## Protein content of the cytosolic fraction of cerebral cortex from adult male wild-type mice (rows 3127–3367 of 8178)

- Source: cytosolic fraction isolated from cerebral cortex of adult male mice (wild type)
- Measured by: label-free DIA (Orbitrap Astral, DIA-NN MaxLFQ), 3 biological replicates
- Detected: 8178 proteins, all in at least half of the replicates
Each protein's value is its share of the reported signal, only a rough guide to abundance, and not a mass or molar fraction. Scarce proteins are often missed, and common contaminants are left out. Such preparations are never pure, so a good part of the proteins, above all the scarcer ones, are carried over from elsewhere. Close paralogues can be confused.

Rank,Gene,Abundance (ppm)
3127,Sorbs2,20
3128,Anpep,20
3129,Trappc14,20
3130,Tomm20,20
3131,Prex1,20
3132,Sbno1,20
3133,Ankrd63,20
3134,Commd4,20
3135,Actl6b,20
3136,Hint2,20
3137,Fbxl15,20
3138,Hip1,20
3139,Tomm22,20
3140,Chmp4b,20
3141,Serpinb9,20
3142,Aox1,20
3143,Tbc1d10a,20
3144,Cavin2,19
3145,Inpp5f,19
3146,Tnc,19
3147,Kcnma1,19
3148,Map3k7,19
3149,Arhgap10,19
3150,Snph,19
3151,Pnck,19
3152,Vwa5a,19
3153,Aagab,19
3154,Rsu1,19
3155,Ltn1,19
3156,Rabepk,19
3157,Kbtbd2,19
3158,Abhd16a,19
3159,Araf,19
3160,Rbbp4,19
3161,Rab15,19
3162,Arsa,19
3163,Mff,19
3164,Dock4,19
3165,Ppfia1,19
3166,Atp9a,19
3167,Ttc3,19
3168,Gcc1,19
3169,Vkorc1l1,19
3170,Ptbp1,19
3171,Rasgrp2,19
3172,Timm44,19
3173,Fech,19
3174,Arhgdib,19
3175,Atad1,19
3176,Nudt14,19
3177,Abcf3,19
3178,Ankrd13d,19
3179,Rnf40,19
3180,Cntn3,19
3181,Stambp,19
3182,Ddx17,19
3183,Aldh1b1,19
3184,Ak3,19
3185,Xpo6,19
3186,Rufy1,19
3187,Rbm25,19
3188,Zc3h15,19
3189,Ttyh3,19
3190,Stk24,19
3191,Rae1,19
3192,Sh3kbp1,19
3193,Galnt14,19
3194,Tomm40,19
3195,Hdhd5,19
3196,Desi1,19
3197,Ikbkb,19
3198,Tmco1,19
3199,Slc33a1,19
3200,Maob,19
3201,Birc2,19
3202,Ppp1r12b,19
3203,Prp4k,19
3204,Dcaf8,19
3205,Eif1,19
3206,Emc3,19
3207,Nectin1,19
3208,Pgrmc2,19
3209,Sorcs1,19
3210,Spcs2,19
3211,Plxnb2,19
3212,Exog,19
3213,Scfd1,19
3214,Ubl7,19
3215,Rundc3a,19
3216,Trim65,18
3217,Micu1,18
3218,R3hdm2,18
3219,Mthfd1l,18
3220,Srrm1,18
3221,Ufsp2,18
3222,Als2,18
3223,Akap1,18
3224,Sos1,18
3225,Pid1,18
3226,Cacnb3,18
3227,Uck1,18
3228,Aldh3a2,18
3229,Scn1b,18
3230,Atg5,18
3231,Clcn6,18
3232,Ptdss1,18
3233,Nudt18,18
3234,Nipa1,18
3235,Acad9,18
3236,Ttc4,18
3237,Pir,18
3238,Naa35,18
3239,Hck,18
3240,Nars2,18
3241,Trp53i11,18
3242,Nucb1,18
3243,Dus3l,18
3244,Cmas,18
3245,Aifm1,18
3246,Apip,18
3247,Nemf,18
3248,Ttc9b,18
3249,Slc25a1,18
3250,Adcy5,18
3251,Cerk,18
3252,Numb,18
3253,Psmd10,18
3254,Smg8,18
3255,Asphd1,18
3256,Taok1,18
3257,Npdc1,18
3258,Ighm,18
3259,Mob1b,18
3260,Spryd7,18
3261,Calcoco1,18
3262,Pgap1,18
3263,Kif16b,18
3264,Magoh,18
3265,Cntn6,18
3266,Rasgef1a,18
3267,Atat1,18
3268,Supt6h,18
3269,Pcnp,18
3270,Mapk4,18
3271,Taf15,18
3272,Rrbp1,18
3273,Slc12a2,18
3274,Gcat,18
3275,Ptpn6,18
3276,Grsf1,18
3277,Scarb2,18
3278,Serinc1,18
3279,Macrod1,18
3280,Ostf1,18
3281,Luzp1,18
3282,Sarm1,18
3283,Wdr11,18
3284,Cc2d1a,18
3285,Nub1,18
3286,Hat1,18
3287,Cyth1,18
3288,Tusc3,18
3289,Nck2,18
3290,Stau1,18
3291,Emd,18
3292,Csad,18
3293,S100a4,18
3294,Rtkn,18
3295,Ppil4,18
3296,Gfra2,18
3297,Becn1,18
3298,Cwc27,17
3299,Kng1,17
3300,Emc2,17
3301,Rab23,17
3302,Sumo1,17
3303,Txndc12,17
3304,Kdm1a,17
3305,Hadh,17
3306,Arhgap25,17
3307,Riox1,17
3308,Cacng7,17
3309,Minpp1,17
3310,Eml4,17
3311,Prrc1,17
3312,Rdh14,17
3313,Cers6,17
3314,Pigt,17
3315,Dock10,17
3316,Dab1,17
3317,Gprc5b,17
3318,Rmnd5a,17
3319,Ca4,17
3320,Commd5,17
3321,Dhx57,17
3322,Trmt112,17
3323,Stx8,17
3324,Efr3a,17
3325,Golph3,17
3326,Hsd17b11,17
3327,Rab33a,17
3328,Dstyk,17
3329,Cnot7,17
3330,Dnal1,17
3331,Adcy9,17
3332,Tagln2,17
3333,Rras,17
3334,Tnfaip8,17
3335,Fsd1l,17
3336,Tspyl4,17
3337,Bin2,17
3338,Vps26c,17
3339,Txndc9,17
3340,Cpne7,17
3341,Etl4,17
3342,Acta1,17
3343,Itpk1,17
3344,Fahd2a,17
3345,Sdc3,17
3346,Arpp21,17
3347,Yipf5,17
3348,Hspa12b,17
3349,Grin2a,17
3350,Stim1,17
3351,Kcnh7,17
3352,Ptprj,17
3353,Supt7l,17
3354,Wdr6,17
3355,Tle5,17
3356,Chp1,17
3357,Neo1,17
3358,Tbl2,17
3359,Rab9b,17
3360,Ncoa7,17
3361,Ncbp1,17
3362,Rhot1,17
3363,Iah1,17
3364,Cpeb3,17
3365,Sh3bp4,17
3366,Iqcb1,17
3367,Tgfbrap1,17